Peptidyl-prolyl cis-trans isomerase ESS1 (ESS1) in Saccharomyces cerevisiae [P22696]

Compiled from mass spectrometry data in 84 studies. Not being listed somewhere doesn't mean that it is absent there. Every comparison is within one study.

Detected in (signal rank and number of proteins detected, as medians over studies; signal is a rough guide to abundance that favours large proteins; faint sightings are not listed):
- cultured cells [rank 910 of 3000 (78 studies, middle half 720 to 1100)]
- colonies [rank 940 of 2500 (1 study)]
- meiotic cells [rank 1000 of 2600 (1 study)]

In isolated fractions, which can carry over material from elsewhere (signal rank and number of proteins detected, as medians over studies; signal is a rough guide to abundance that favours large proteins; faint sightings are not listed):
- cultured cells, crude membranes [rank 490 of 3500 (1 study)]
- cultured cells, 78,000 g pellet [rank 460 of 2800 (1 study)]
- cultured cells, 24,000 g pellet [rank 680 of 3400 (1 study)]
- cultured cells, cytosol [rank 590 of 2600 (1 study)]
- cultured cells, 12,000 g pellet [rank 850 of 3600 (1 study)]
- cultured cells, 1,000 g pellet [rank 990 of 3900 (1 study)]
- cultured cells, 3,000 g pellet [rank 1100 of 3900 (1 study)]

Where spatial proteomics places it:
- nucleus [yeast cells]

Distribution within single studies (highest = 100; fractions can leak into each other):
- fractions of cultured cells: whole 100, crude membranes 89, ER membranes, Rtn1 immunoisolation 10, carbonate-washed membranes 5
- fractions of cultured cells: 30 kDa filter retentate 100, 50 kDa filter retentate 53, 100 kDa filter retentate 18

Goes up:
- 42 °C for 30 min vs 25 °C [Saccharomyces cerevisiae cultures (total lysate)]: 5.2-fold (n=3)
- 10 h vs 0 h in sporulation medium [diploid SK1 budding yeast cells]: 1.5-fold (n=3)
- desiccated and rehydrated soluble fraction vs total lysate [clarified lysate of Saccharomyces cerevisiae BY4742 cells from log-phase culture]: 1.6-fold (n=3)

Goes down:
- 37 °C for 60 min vs 25 °C, Hsf1-depleted Msn2/4-deleted cells [Saccharomyces cerevisiae cells]: 1.8-fold (n=3)
- 41°C for 4 h vs 25°C, in wild-type [Saccharomyces cerevisiae BY4741 cells grown in YPD]: 1.6-fold (n=3)

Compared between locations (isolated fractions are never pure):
- Elo3-isolated ER membranes vs whole cell lysate [Saccharomyces cerevisiae cells expressing Elo3 bait grown in SCD complete medium]: 6.4-fold lower (n=3)
- Rtn1-isolated ER membranes vs whole cell lysate [Saccharomyces cerevisiae cells expressing Rtn1 bait grown in SCD complete medium]: 6.1-fold lower (n=3)

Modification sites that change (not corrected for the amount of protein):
- S105 phosphorylation (P22696): 8 days of starvation vs exponential growth, both untreated [Saccharomyces cerevisiae cells grown in SD medium]: quantified only in day 8 untreated (n=3)
- S109 phosphorylation (P22696): rapamycin for 1 h vs untreated, in npr1 deletion cells [Saccharomyces cerevisiae cells grown in synthetic dextrose complete medium]: 11-fold lower (n=3)
- S109 phosphorylation (P22696): 8 days of starvation vs exponential growth, both untreated [Saccharomyces cerevisiae cells grown in SD medium]: quantified only in day 8 untreated (n=3)
- S109 phosphorylation (P22696): heat shock vs exponential growth, both untreated [Saccharomyces cerevisiae cells grown in SD medium]: quantified only in heat shock untreated (n=3)
- S161 phosphorylation (P22696): 8 days of starvation vs exponential growth, both untreated [Saccharomyces cerevisiae cells grown in SD medium]: quantified only in day 8 untreated (n=3)
- S161 phosphorylation (P22696): heat shock vs exponential growth, both untreated [Saccharomyces cerevisiae cells grown in SD medium]: quantified only in heat shock untreated (n=3)
- S3 phosphorylation (P22696): nitrogen starvation vs exponential growth, wild type [Saccharomyces cerevisiae wild-type cells grown in synthetic dextrose complete medium]: 1.5-fold higher (n=6)
- T107 phosphorylation (P22696): 8 days of starvation vs exponential growth, both untreated [Saccharomyces cerevisiae cells grown in SD medium]: quantified only in day 8 untreated (n=3)